MT-CO2 Cytochrome c oxidase subunit 2 in Felis catus [P48890]

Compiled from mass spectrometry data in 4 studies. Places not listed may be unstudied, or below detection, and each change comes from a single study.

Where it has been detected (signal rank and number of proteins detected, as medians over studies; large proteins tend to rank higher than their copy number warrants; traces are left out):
skeletal muscle; rank 110 of 2100 (1 study)
oocytes; rank 520 of 3200 (1 study)
connective tissue; rank 600 of 1800 (1 study)
renal cortex; rank 730 of 2600 (1 study)
renal medulla; rank 760 of 2400 (1 study)
brain; rank 740 of 1300 (1 study)